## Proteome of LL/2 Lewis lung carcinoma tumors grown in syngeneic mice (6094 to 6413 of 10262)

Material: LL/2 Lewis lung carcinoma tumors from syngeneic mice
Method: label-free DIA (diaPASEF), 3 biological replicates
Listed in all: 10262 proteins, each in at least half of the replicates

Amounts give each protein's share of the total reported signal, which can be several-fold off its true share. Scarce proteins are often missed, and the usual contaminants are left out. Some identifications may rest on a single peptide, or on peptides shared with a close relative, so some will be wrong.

| Rank | Gene name | Protein name | Amount (ppm) | Detected in |
| --- | --- | --- | --- | --- |
| 6094 | Mon1b | Vacuolar fusion protein MON1 homolog B | 9.3 | 3/3 |
| 6095 | Dxo | Decapping and exoribonuclease protein | 9.3 | 3/3 |
| 6096 | Mreg | Melanoregulin | 9.3 | 3/3 |
| 6097 | Hmgn5 | High mobility group nucleosome-binding domain-containing protein 5 | 9.3 | 3/3 |
| 6098 | Mib1 | E3 ubiquitin-protein ligase MIB1 | 9.3 | 3/3 |
| 6099 | Mtfp1 | Mitochondrial fission process protein 1 | 9.3 | 3/3 |
| 6100 | Flcn | Folliculin | 9.3 | 3/3 |
| 6101 | Tasor | Protein TASOR | 9.3 | 3/3 |
| 6102 | Fosl2 | Fos-related antigen 2 | 9.3 | 3/3 |
| 6103 | Slc7a6 | Y+L amino acid transporter 2 | 9.3 | 3/3 |
| 6104 | Ube2s | Ubiquitin-conjugating enzyme E2 S | 9.2 | 3/3 |
| 6105 | Atf7ip | Activating transcription factor 7-interacting protein 1 | 9.2 | 3/3 |
| 6106 | Map2k7 | Dual specificity mitogen-activated protein kinase kinase 7 | 9.2 | 3/3 |
| 6107 | Plet1 | Placenta-expressed transcript 1 protein | 9.2 | 3/3 |
| 6108 | Setd2 | Histone-lysine N-methyltransferase SETD2 | 9.2 | 3/3 |
| 6109 | Stau2 | Double-stranded RNA-binding protein Staufen homolog 2 | 9.2 | 3/3 |
| 6110 | Znf318 | Zinc finger protein 318 | 9.2 | 3/3 |
| 6111 | Golga3 | Golgin subfamily A member 3 | 9.2 | 3/3 |
| 6112 | Bmi1 | Polycomb complex protein BMI-1 | 9.2 | 3/3 |
| 6113 | Kat5 | Histone acetyltransferase KAT5 | 9.2 | 3/3 |
| 6114 | B4gat1 | Beta-1,4-glucuronyltransferase 1 | 9.2 | 3/3 |
| 6115 | Zdhhc3 | Palmitoyltransferase ZDHHC3 | 9.2 | 3/3 |
| 6116 | Slc1a4 | Neutral amino acid transporter A | 9.2 | 3/3 |
| 6117 | Mcee | Methylmalonyl-CoA epimerase, mitochondrial | 9.2 | 3/3 |
| 6118 | Psd4 | PH and SEC7 domain-containing protein 4 | 9.2 | 3/3 |
| 6119 | Washc3 | WASH complex subunit 3 | 9.2 | 3/3 |
| 6120 | Slc25a35 | Solute carrier family 25 member 35 | 9.2 | 3/3 |
| 6121 | Ing5 | Inhibitor of growth protein 5 | 9.2 | 3/3 |
| 6122 | Nkx2-5/Nkx2-1/Nkx2-4 | Homeobox protein Nkx-2.5 | 9.2 | 3/3 |
| 6123 | Msh3 | DNA mismatch repair protein Msh3 | 9.2 | 3/3 |
| 6124 | Txndc11 | Thioredoxin domain-containing protein 11 | 9.1 | 3/3 |
| 6125 | Sdk1 | Protein sidekick-1 | 9.1 | 3/3 |
| 6126 | Ccdc171 | Coiled-coil domain-containing protein 171 | 9.1 | 3/3 |
| 6127 | Gabpb2 | GA-binding protein subunit beta-2 | 9.1 | 3/3 |
| 6128 | Rnase4 | Ribonuclease 4 | 9.1 | 3/3 |
| 6129 | Gps2 | G protein pathway suppressor 2 | 9.1 | 3/3 |
| 6130 | Kxd1 | KxDL motif-containing protein 1 | 9.1 | 3/3 |
| 6131 | Gtf2h2 | General transcription factor IIH subunit 2 | 9.1 | 3/3 |
| 6132 | Ppil2 | RING-type E3 ubiquitin-protein ligase PPIL2 | 9.1 | 3/3 |
| 6133 | Q3U6N9 | UPF0488 protein C8orf33 homolog | 9.1 | 3/3 |
| 6134 | Cwf19l2 | CWF19-like protein 2 | 9.1 | 3/3 |
| 6135 | Xrcc4 | DNA repair protein XRCC4 | 9.1 | 3/3 |
| 6136 | Adat2 | tRNA-specific adenosine deaminase 2 | 9.1 | 3/3 |
| 6137 | Nfkbia | NF-kappa-B inhibitor alpha | 9.1 | 3/3 |
| 6138 | Nab1 | NGFI-A-binding protein 1 | 9.1 | 3/3 |
| 6139 | Tbc1d23 | TBC1 domain family member 23 | 9.1 | 3/3 |
| 6140 | Snx14 | Sorting nexin-14 | 9.1 | 3/3 |
| 6141 | Terf2ip | Telomeric repeat-binding factor 2-interacting protein 1 | 9.1 | 3/3 |
| 6142 | Ablim3 | Actin-binding LIM protein 3 | 9.1 | 3/3 |
| 6143 | Rnf31 | E3 ubiquitin-protein ligase RNF31 | 9.1 | 3/3 |
| 6144 | Scarf1 | Scavenger receptor class F member 1 | 9.1 | 3/3 |
| 6145 | Ift140 | Intraflagellar transport protein 140 homolog | 9.1 | 3/3 |
| 6146 | Smn1 | Survival motor neuron protein | 9.1 | 3/3 |
| 6147 | Clec2i | C-type lectin domain family 2 member I | 9 | 3/3 |
| 6148 | Bud13 | BUD13 homolog | 9 | 3/3 |
| 6149 | Tox4 | TOX high mobility group box family member 4 | 9 | 3/3 |
| 6150 | Ppfia3 | Liprin-alpha-3 | 9 | 3/3 |
| 6151 | Abca3 | Phospholipid-transporting ATPase ABCA3 | 9 | 3/3 |
| 6152 | Slc25a25 | Mitochondrial adenyl nucleotide antiporter SLC25A25 | 9 | 3/3 |
| 6153 | B3galnt2 | UDP-GalNAc:beta-1,3-N-acetylgalactosaminyltransferase 2 | 9 | 3/3 |
| 6154 | Taf7 | Transcription initiation factor TFIID subunit 7 | 9 | 3/3 |
| 6155 | Gpatch8 | G patch domain-containing protein 8 | 9 | 3/3 |
| 6156 | Nup42 | Nucleoporin NUP42 | 9 | 3/3 |
| 6157 | Aftph | Aftiphilin | 9 | 3/3 |
| 6158 | Sema7a | Semaphorin-7A | 9 | 3/3 |
| 6159 | Znhit2 | Zinc finger HIT domain-containing protein 2 | 9 | 3/3 |
| 6160 | Pik3cd | Phosphatidylinositol 4,5-bisphosphate 3-kinase catalytic subunit delta isoform | 9 | 3/3 |
| 6161 | Tpst1 | Protein-tyrosine sulfotransferase 1 | 9 | 3/3 |
| 6162 | Gls2 | Glutaminase liver isoform, mitochondrial | 9 | 3/3 |
| 6163 | Kat14 | Cysteine-rich protein 2-binding protein | 9 | 3/3 |
| 6164 | Hmg20b | SWI/SNF-related matrix-associated actin-dependent regulator of chromatin subfamily E member 1-related | 9 | 3/3 |
| 6165 | Sema4a | Semaphorin-4A | 9 | 3/3 |
| 6166 | Pdzd7 | PDZ domain-containing protein 7 | 9 | 3/3 |
| 6167 | Gstp2 | Glutathione S-transferase P 2 | 9 | 3/3 |
| 6168 | Zbtb33 | Transcriptional regulator Kaiso | 9 | 3/3 |
| 6169 | Cd99 | CD99 antigen | 9 | 3/3 |
| 6170 | Mtif3 | Translation initiation factor IF-3, mitochondrial | 9 | 3/3 |
| 6171 | Myh8 | Myosin-8 | 9 | 2/3 |
| 6172 | Tsku | Tsukushi | 9 | 3/3 |
| 6173 | Mt1 | Metallothionein-1 | 9 | 3/3 |
| 6174 | Med4 | Mediator of RNA polymerase II transcription subunit 4 | 9 | 3/3 |
| 6175 | Mfsd8 | Major facilitator superfamily domain-containing protein 8 | 9 | 3/3 |
| 6176 | Med13l | Mediator of RNA polymerase II transcription subunit 13-like | 9 | 3/3 |
| 6177 | Rbck1 | RanBP-type and C3HC4-type zinc finger-containing protein 1 | 9 | 3/3 |
| 6178 | Kcnn4 | Intermediate conductance calcium-activated potassium channel protein 4 | 9 | 3/3 |
| 6179 | Calcoco1 | Calcium-binding and coiled-coil domain-containing protein 1 | 9 | 3/3 |
| 6180 | Zfx | Zinc finger X-chromosomal protein | 8.9 | 3/3 |
| 6181 | Pkmyt1 | Membrane-associated tyrosine- and threonine-specific cdc2-inhibitory kinase | 8.9 | 3/3 |
| 6182 | Ccdc88b | Coiled-coil domain-containing protein 88B | 8.9 | 3/3 |
| 6183 | Vps37a | Vacuolar protein sorting-associated protein 37A | 8.9 | 3/3 |
| 6184 | Stk11ip | Serine/threonine-protein kinase 11-interacting protein | 8.9 | 3/3 |
| 6185 | Fes | Tyrosine-protein kinase Fes/Fps | 8.9 | 3/3 |
| 6186 | Snupn | Snurportin-1 | 8.9 | 3/3 |
| 6187 | Sdhaf3 | Succinate dehydrogenase assembly factor 3, mitochondrial | 8.9 | 3/3 |
| 6188 | Med15 | Mediator of RNA polymerase II transcription subunit 15 | 8.9 | 3/3 |
| 6189 | Clk2 | Dual specificity protein kinase CLK2 | 8.9 | 3/3 |
| 6190 | Anapc10 | Anaphase-promoting complex subunit 10 | 8.9 | 3/3 |
| 6191 | Afg1l | AFG1-like ATPase | 8.9 | 3/3 |
| 6192 | Trim3 | Tripartite motif-containing protein 3 | 8.9 | 3/3 |
| 6193 | Vamp5 | Vesicle-associated membrane protein 5 | 8.9 | 3/3 |
| 6194 | Plxdc2 | Plexin domain-containing protein 2 | 8.9 | 3/3 |
| 6195 | Akirin1 | Akirin-1 | 8.9 | 3/3 |
| 6196 | Fam136a | Protein FAM136A | 8.9 | 3/3 |
| 6197 | Tubgcp6 | Gamma-tubulin complex component 6 | 8.9 | 3/3 |
| 6198 | Rassf1 | Ras association domain-containing protein 1 | 8.9 | 3/3 |
| 6199 | Grpel2 | GrpE protein homolog 2, mitochondrial | 8.9 | 3/3 |
| 6200 | Fam32a | Protein FAM32A | 8.9 | 3/3 |
| 6201 | Pde4a | 3',5'-cyclic-AMP phosphodiesterase 4A | 8.9 | 3/3 |
| 6202 | Pgap2 | Acyltransferase PGAP2 | 8.9 | 3/3 |
| 6203 | Gpnmb | Transmembrane glycoprotein NMB | 8.9 | 3/3 |
| 6204 | Cbx8 | Chromobox protein homolog 8 | 8.9 | 3/3 |
| 6205 | Eef1akmt2 | EEF1A lysine methyltransferase 2 | 8.9 | 3/3 |
| 6206 | Ccdc91 | Coiled-coil domain-containing protein 91 | 8.9 | 3/3 |
| 6207 | Tmem129 | E3 ubiquitin-protein ligase TM129 | 8.9 | 3/3 |
| 6208 | Chek2 | Serine/threonine-protein kinase Chk2 | 8.9 | 3/3 |
| 6209 | Phyh | Phytanoyl-CoA dioxygenase, peroxisomal | 8.9 | 3/3 |
| 6210 | Wdr13 | WD repeat-containing protein 13 | 8.9 | 3/3 |
| 6211 | Ino80 | Chromatin-remodeling ATPase INO80 | 8.9 | 3/3 |
| 6212 | Pop5 | Ribonuclease P/MRP protein subunit POP5 | 8.9 | 3/3 |
| 6213 | Cfap36 | Cilia- and flagella-associated protein 36 | 8.9 | 3/3 |
| 6214 | Dse | Dermatan-sulfate epimerase | 8.9 | 3/3 |
| 6215 | Vps8 | Vacuolar protein sorting-associated protein 8 homolog | 8.9 | 3/3 |
| 6216 | Mthfsd | Methenyltetrahydrofolate synthase domain-containing protein | 8.9 | 3/3 |
| 6217 | Irgq | Immunity-related GTPase family Q protein | 8.8 | 3/3 |
| 6218 | Mgat5 | Alpha-1,6-mannosylglycoprotein 6-beta-N-acetylglucosaminyltransferase A | 8.8 | 3/3 |
| 6219 | Sufu | Suppressor of fused homolog | 8.8 | 3/3 |
| 6220 | Brd7 | Bromodomain-containing protein 7 | 8.8 | 3/3 |
| 6221 | Arhgap15 | Rho GTPase-activating protein 15 | 8.8 | 3/3 |
| 6222 | Plekhf2 | Pleckstrin homology domain-containing family F member 2 | 8.8 | 3/3 |
| 6223 | Arrb1 | Beta-arrestin-1 | 8.8 | 3/3 |
| 6224 | Nrde2 | Nuclear exosome regulator NRDE2 | 8.8 | 3/3 |
| 6225 | Nuf2 | Kinetochore protein Nuf2 | 8.8 | 3/3 |
| 6226 | Tmem87b | Transmembrane protein 87B | 8.8 | 3/3 |
| 6227 | Prkag2 | 5'-AMP-activated protein kinase subunit gamma-2 | 8.8 | 3/3 |
| 6228 | Hdhd3 | Haloacid dehalogenase-like hydrolase domain-containing protein 3 | 8.8 | 3/3 |
| 6229 | Rhbdd3 | Rhomboid domain-containing protein 3 | 8.8 | 3/3 |
| 6230 | Was | Actin nucleation-promoting factor WAS | 8.8 | 3/3 |
| 6231 | Akap13 | A-kinase anchor protein 13 | 8.8 | 3/3 |
| 6232 | Clcn5 | H(+)/Cl(-) exchange transporter 5 | 8.8 | 3/3 |
| 6233 | Thnsl1 | Threonine synthase-like 1 | 8.8 | 3/3 |
| 6234 | P01787 | Ig heavy chain V regions TEPC 15/S107/HPCM1/HPCM2/HPCM3 | 8.8 | 3/3 |
| 6235 | Rarg | Retinoic acid receptor gamma | 8.8 | 3/3 |
| 6236 | Fam185a | Protein FAM185A | 8.8 | 3/3 |
| 6237 | Pex19 | Peroxisomal biogenesis factor 19 | 8.8 | 3/3 |
| 6238 | Dnajc18 | DnaJ homolog subfamily C member 18 | 8.8 | 3/3 |
| 6239 | Tsen34 | tRNA-splicing endonuclease subunit Sen34 | 8.8 | 3/3 |
| 6240 | Iqcb1 | IQ calmodulin-binding motif-containing protein 1 | 8.8 | 3/3 |
| 6241 | Cnnm2 | Metal transporter CNNM2 | 8.8 | 3/3 |
| 6242 | Slc22a21/Slc22a5 | Solute carrier family 22 member 21 | 8.8 | 3/3 |
| 6243 | Rsrc2 | Arginine/serine-rich coiled-coil protein 2 | 8.8 | 3/3 |
| 6244 | Il1rn | Interleukin-1 receptor antagonist protein | 8.8 | 3/3 |
| 6245 | Znf687 | Zinc finger protein 687 | 8.7 | 3/3 |
| 6246 | Llph | Protein LLP homolog | 8.7 | 3/3 |
| 6247 | Bin2 | Bridging integrator 2 | 8.7 | 3/3 |
| 6248 | Msl2 | E3 ubiquitin-protein ligase MSL2 | 8.7 | 3/3 |
| 6249 | Dicer1 | Endoribonuclease Dicer | 8.7 | 3/3 |
| 6250 | Sgcb | Beta-sarcoglycan | 8.7 | 3/3 |
| 6251 | Parvg | Gamma-parvin | 8.7 | 3/3 |
| 6252 | Tsc2 | Tuberin | 8.7 | 3/3 |
| 6253 | Rttn | Rotatin | 8.7 | 3/3 |
| 6254 | Add2 | Beta-adducin | 8.7 | 3/3 |
| 6255 | Sap30l | Histone deacetylase complex subunit SAP30L | 8.7 | 3/3 |
| 6256 | Arpc1a | Actin-related protein 2/3 complex subunit 1A | 8.7 | 3/3 |
| 6257 | Antkmt | Adenine nucleotide translocase lysine N-methyltransferase | 8.7 | 3/3 |
| 6258 | Mindy3 | Ubiquitin carboxyl-terminal hydrolase MINDY-3 | 8.7 | 3/3 |
| 6259 | Aplf | Aprataxin and PNK-like factor | 8.7 | 3/3 |
| 6260 | Tjap1 | Tight junction-associated protein 1 | 8.7 | 3/3 |
| 6261 | Srfbp1 | Serum response factor-binding protein 1 | 8.7 | 3/3 |
| 6262 | B4galt3 | Beta-1,4-galactosyltransferase 3 | 8.7 | 3/3 |
| 6263 | Bet1l | BET1-like protein | 8.6 | 3/3 |
| 6264 | Usp6nl | USP6 N-terminal-like protein | 8.6 | 3/3 |
| 6265 | Ocrl | Inositol polyphosphate 5-phosphatase OCRL | 8.6 | 3/3 |
| 6266 | Pask | PAS domain-containing serine/threonine-protein kinase | 8.6 | 3/3 |
| 6267 | Mocs1 | Molybdenum cofactor biosynthesis protein 1 | 8.6 | 3/3 |
| 6268 | Slc7a1 | High affinity cationic amino acid transporter 1 | 8.6 | 3/3 |
| 6269 | Tfcp2 | Alpha-globin transcription factor CP2 | 8.6 | 3/3 |
| 6270 | Vsnl1/Hpcal4 | Visinin-like protein 1 | 8.6 | 3/3 |
| 6271 | H3-5 | Histone H3.3C | 8.6 | 3/3 |
| 6272 | Galt | Galactose-1-phosphate uridylyltransferase | 8.6 | 3/3 |
| 6273 | Nme6 | Nucleoside diphosphate kinase 6 | 8.6 | 3/3 |
| 6274 | Pik3r6 | Phosphoinositide 3-kinase regulatory subunit 6 | 8.6 | 3/3 |
| 6275 | Slc2a6 | Solute carrier family 2, facilitated glucose transporter member 6 | 8.6 | 3/3 |
| 6276 | Yju2 | Splicing factor YJU2 | 8.6 | 3/3 |
| 6277 | Mgrn1 | E3 ubiquitin-protein ligase MGRN1 | 8.6 | 3/3 |
| 6278 | Kbtbd11 | Kelch repeat and BTB domain-containing protein 11 | 8.6 | 3/3 |
| 6279 | Smim20 | Small integral membrane protein 20 | 8.6 | 3/3 |
| 6280 | Irak4 | Interleukin-1 receptor-associated kinase 4 | 8.6 | 3/3 |
| 6281 | Cmip | C-Maf-inducing protein | 8.6 | 3/3 |
| 6282 | Ltc4s | Leukotriene C4 synthase | 8.6 | 3/3 |
| 6283 | Nfrkb | Nuclear factor related to kappa-B-binding protein | 8.6 | 3/3 |
| 6284 | Tmem237 | Transmembrane protein 237 | 8.6 | 3/3 |
| 6285 | Gpatch4 | G patch domain-containing protein 4 | 8.5 | 3/3 |
| 6286 | Rbm7 | RNA-binding protein 7 | 8.5 | 3/3 |
| 6287 | Ano8 | Anoctamin-8 | 8.5 | 3/3 |
| 6288 | Slc25a14 | Brain mitochondrial carrier protein 1 | 8.5 | 3/3 |
| 6289 | Tipin | TIMELESS-interacting protein | 8.5 | 3/3 |
| 6290 | Kdm1b | Lysine-specific histone demethylase 1B | 8.5 | 3/3 |
| 6291 | Nf2 | Merlin | 8.5 | 3/3 |
| 6292 | Srebf2 | Sterol regulatory element-binding protein 2 | 8.5 | 3/3 |
| 6293 | Pvalb | Parvalbumin alpha | 8.5 | 2/3 |
| 6294 | Nedd9 | Enhancer of filamentation 1 | 8.5 | 3/3 |
| 6295 | Psd3 | PH and SEC7 domain-containing protein 3 | 8.5 | 3/3 |
| 6296 | Suco | SUN domain-containing ossification factor | 8.5 | 3/3 |
| 6297 | Pigq | Phosphatidylinositol N-acetylglucosaminyltransferase subunit Q | 8.5 | 3/3 |
| 6298 | Cyp39a1 | 24-hydroxycholesterol 7-alpha-hydroxylase | 8.5 | 3/3 |
| 6299 | Ap3s2 | AP-3 complex subunit sigma-2 | 8.5 | 3/3 |
| 6300 | Espl1 | Separin | 8.5 | 3/3 |
| 6301 | Adap2 | Arf-GAP with dual PH domain-containing protein 2 | 8.5 | 3/3 |
| 6302 | Cdca5 | Sororin | 8.5 | 3/3 |
| 6303 | Lipt1 | Lipoyl amidotransferase LIPT1, mitochondrial | 8.5 | 3/3 |
| 6304 | Tsc22d1 | TSC22 domain family protein 1 | 8.5 | 3/3 |
| 6305 | Fbxo5 | F-box only protein 5 | 8.5 | 3/3 |
| 6306 | Bsdc1 | BSD domain-containing protein 1 | 8.5 | 3/3 |
| 6307 | Cyth3 | Cytohesin-3 | 8.5 | 3/3 |
| 6308 | Ephb3 | Ephrin type-B receptor 3 | 8.5 | 3/3 |
| 6309 | Bclaf3 | BCLAF1 and THRAP3 family member 3 | 8.4 | 3/3 |
| 6310 | Tsen2 | tRNA-splicing endonuclease subunit Sen2 | 8.4 | 3/3 |
| 6311 | Fmnl3 | Formin-like protein 3 | 8.4 | 3/3 |
| 6312 | Nnmt | Nicotinamide N-methyltransferase | 8.4 | 3/3 |
| 6313 | Nusap1 | Nucleolar and spindle-associated protein 1 | 8.4 | 3/3 |
| 6314 | Scarf2 | Scavenger receptor class F member 2 | 8.4 | 3/3 |
| 6315 | Fbxo3 | F-box only protein 3 | 8.4 | 3/3 |
| 6316 | Fem1b | Protein fem-1 homolog B | 8.4 | 3/3 |
| 6317 | Sike1 | Suppressor of IKBKE 1 | 8.4 | 3/3 |
| 6318 | Atp5mc2 | ATP synthase F(0) complex subunit C2, mitochondrial | 8.4 | 3/3 |
| 6319 | Sowahc | Ankyrin repeat domain-containing protein SOWAHC | 8.4 | 3/3 |
| 6320 | Tm6sf1 | Transmembrane 6 superfamily member 1 | 8.4 | 3/3 |
| 6321 | Usp3 | Ubiquitin carboxyl-terminal hydrolase 3 | 8.4 | 3/3 |
| 6322 | Osbpl2 | Oxysterol-binding protein-related protein 2 | 8.3 | 3/3 |
| 6323 | Prorp | Mitochondrial ribonuclease P catalytic subunit | 8.3 | 3/3 |
| 6324 | Prkd2 | Serine/threonine-protein kinase D2 | 8.3 | 3/3 |
| 6325 | Sema4b | Semaphorin-4B | 8.3 | 3/3 |
| 6326 | Mbtps1 | Membrane-bound transcription factor site-1 protease | 8.3 | 3/3 |
| 6327 | Plekhf1 | Pleckstrin homology domain-containing family F member 1 | 8.3 | 3/3 |
| 6328 | Ppp2r5b | Serine/threonine-protein phosphatase 2A 56 kDa regulatory subunit beta isoform | 8.3 | 3/3 |
| 6329 | Aar2 | Protein AAR2 homolog | 8.3 | 3/3 |
| 6330 | Slc17a5 | Sialin | 8.3 | 3/3 |
| 6331 | Tsc1 | Hamartin | 8.3 | 3/3 |
| 6332 | Hsd3b7 | 3 beta-hydroxysteroid dehydrogenase type 7 | 8.3 | 3/3 |
| 6333 | Hvcn1 | Voltage-gated hydrogen channel 1 | 8.3 | 3/3 |
| 6334 | Nabp1 | SOSS complex subunit B2 | 8.3 | 3/3 |
| 6335 | Pank3 | Pantothenate kinase 3 | 8.3 | 3/3 |
| 6336 | Mphosph8 | M-phase phosphoprotein 8 | 8.3 | 3/3 |
| 6337 | Slc2a8 | Solute carrier family 2, facilitated glucose transporter member 8 | 8.3 | 3/3 |
| 6338 | Fanca | Fanconi anemia group A protein homolog | 8.3 | 3/3 |
| 6339 | Trmt10a | tRNA methyltransferase 10 homolog A | 8.3 | 3/3 |
| 6340 | Dhx32 | Putative pre-mRNA-splicing factor ATP-dependent RNA helicase DHX32 | 8.3 | 3/3 |
| 6341 | Cdk17 | Cyclin-dependent kinase 17 | 8.3 | 3/3 |
| 6342 | Lmcd1 | LIM and cysteine-rich domains protein 1 | 8.3 | 3/3 |
| 6343 | Phrf1 | PHD and RING finger domain-containing protein 1 | 8.3 | 3/3 |
| 6344 | Shfl | Shiftless antiviral inhibitor of ribosomal frameshifting protein homolog | 8.3 | 3/3 |
| 6345 | Itga2 | Integrin alpha-2 | 8.3 | 3/3 |
| 6346 | R3hcc1 | R3H and coiled-coil domain-containing protein 1 | 8.3 | 3/3 |
| 6347 | Tgfbr2 | TGF-beta receptor type-2 | 8.3 | 3/3 |
| 6348 | Actr8 | Actin-related protein 8 | 8.3 | 3/3 |
| 6349 | Fads3 | Fatty acid desaturase 3 | 8.3 | 3/3 |
| 6350 | Ammecr1 | Nuclear protein AMMECR1 | 8.3 | 3/3 |
| 6351 | Uchl1 | Ubiquitin carboxyl-terminal hydrolase isozyme L1 | 8.3 | 3/3 |
| 6352 | Trappc10 | Trafficking protein particle complex subunit 10 | 8.3 | 3/3 |
| 6353 | Adipor1 | Adiponectin receptor protein 1 | 8.3 | 3/3 |
| 6354 | Myo19 | Unconventional myosin-XIX | 8.2 | 3/3 |
| 6355 | Slu7 | Pre-mRNA-splicing factor SLU7 | 8.2 | 3/3 |
| 6356 | Slc12a6 | Solute carrier family 12 member 6 | 8.2 | 3/3 |
| 6357 | Il6st | Interleukin-6 receptor subunit beta | 8.2 | 3/3 |
| 6358 | Katna1 | Katanin p60 ATPase-containing subunit A1 | 8.2 | 3/3 |
| 6359 | Med13 | Mediator of RNA polymerase II transcription subunit 13 | 8.2 | 3/3 |
| 6360 | Loxl2 | Lysyl oxidase homolog 2 | 8.2 | 3/3 |
| 6361 | Itfg2 | KICSTOR complex protein ITFG2 | 8.2 | 3/3 |
| 6362 | S1pr1 | Sphingosine 1-phosphate receptor 1 | 8.2 | 3/3 |
| 6363 | Fn3krp | Ketosamine-3-kinase | 8.2 | 3/3 |
| 6364 | Fpr2 | Formyl peptide receptor 2 | 8.2 | 3/3 |
| 6365 | Adck5 | Uncharacterized aarF domain-containing protein kinase 5 | 8.2 | 3/3 |
| 6366 | Tango6 | Transport and Golgi organization protein 6 homolog | 8.2 | 3/3 |
| 6367 | Col15a1 | Collagen alpha-1(XV) chain | 8.2 | 3/3 |
| 6368 | Slc35a3 | UDP-N-acetylglucosamine transporter | 8.2 | 3/3 |
| 6369 | Map3k7 | Mitogen-activated protein kinase kinase kinase 7 | 8.2 | 3/3 |
| 6370 | Tcf25 | Ribosome quality control complex subunit TCF25 | 8.1 | 3/3 |
| 6371 | Fermt1 | Fermitin family homolog 1 | 8.1 | 3/3 |
| 6372 | Tyw5 | tRNA wybutosine-synthesizing protein 5 | 8.1 | 3/3 |
| 6373 | Itga9 | Integrin alpha-9 | 8.1 | 3/3 |
| 6374 | Kctd1 | BTB/POZ domain-containing protein KCTD1 | 8.1 | 3/3 |
| 6375 | Atp1b1 | Sodium/potassium-transporting ATPase subunit beta-1 | 8.1 | 3/3 |
| 6376 | Abcc2 | ATP-binding cassette sub-family C member 2 | 8.1 | 2/3 |
| 6377 | Pole4 | DNA polymerase epsilon subunit 4 | 8.1 | 3/3 |
| 6378 | Dnal4 | Dynein axonemal light chain 4 | 8.1 | 3/3 |
| 6379 | Nsmce1 | Non-structural maintenance of chromosomes element 1 homolog | 8.1 | 3/3 |
| 6380 | Stk16 | Serine/threonine-protein kinase 16 | 8.1 | 3/3 |
| 6381 | Baz2b | Bromodomain adjacent to zinc finger domain protein 2B | 8.1 | 3/3 |
| 6382 | Cep85 | Centrosomal protein of 85 kDa | 8.1 | 3/3 |
| 6383 | Orc6 | Origin recognition complex subunit 6 | 8 | 3/3 |
| 6384 | Phkb | Phosphorylase b kinase regulatory subunit beta | 8 | 3/3 |
| 6385 | Rbp4 | Retinol-binding protein 4 | 8 | 3/3 |
| 6386 | Dpep1 | Dipeptidase 1 | 8 | 3/3 |
| 6387 | Dip2a | Disco-interacting protein 2 homolog A | 8 | 3/3 |
| 6388 | Q3TTL0 | Uncharacterized protein C3orf38 homolog | 8 | 3/3 |
| 6389 | Slc25a28 | Mitoferrin-2 | 8 | 3/3 |
| 6390 | Hps5 | BLOC-2 complex member HPS5 | 8 | 3/3 |
| 6391 | Recql | ATP-dependent DNA helicase Q1 | 8 | 3/3 |
| 6392 | Plekhh3 | Pleckstrin homology domain-containing family H member 3 | 8 | 3/3 |
| 6393 | Slc20a2 | Sodium-dependent phosphate transporter 2 | 8 | 3/3 |
| 6394 | Ppp6r2 | Serine/threonine-protein phosphatase 6 regulatory subunit 2 | 8 | 3/3 |
| 6395 | Chd7 | Chromodomain-helicase-DNA-binding protein 7 | 8 | 3/3 |
| 6396 | Pou2f1 | POU domain, class 2, transcription factor 1 | 8 | 3/3 |
| 6397 | Tbc1d24 | TBC1 domain family member 24 | 8 | 3/3 |
| 6398 | Hic1 | Hypermethylated in cancer 1 protein | 8 | 3/3 |
| 6399 | Cep41 | Centrosomal protein of 41 kDa | 8 | 3/3 |
| 6400 | Lyrm7 | Complex III assembly factor LYRM7 | 8 | 3/3 |
| 6401 | Znf346 | Zinc finger protein 346 | 8 | 3/3 |
| 6402 | Wdr76 | WD repeat-containing protein 76 | 8 | 3/3 |
| 6403 | Tmem256 | Transmembrane protein 256 | 8 | 3/3 |
| 6404 | Fbxl8 | F-box/LRR-repeat protein 8 | 8 | 3/3 |
| 6405 | Snrk | SNF-related serine/threonine-protein kinase | 8 | 3/3 |
| 6406 | Abcc5 | ATP-binding cassette sub-family C member 5 | 8 | 3/3 |
| 6407 | Tusc3 | Dolichyl-diphosphooligosaccharide--protein glycosyltransferase subunit TUSC3 | 8 | 3/3 |
| 6408 | Art3 | Ecto-ADP-ribosyltransferase 3 | 8 | 3/3 |
| 6409 | Tspan9 | Tetraspanin-9 | 8 | 3/3 |
| 6410 | Itpr2 | Inositol 1,4,5-trisphosphate-gated calcium channel ITPR2 | 8 | 3/3 |
| 6411 | Kctd5 | BTB/POZ domain-containing protein KCTD5 | 8 | 3/3 |
| 6412 | Oxnad1 | Oxidoreductase NAD-binding domain-containing protein 1 | 7.9 | 3/3 |
| 6413 | Gemin6 | Gem-associated protein 6 | 7.9 | 3/3 |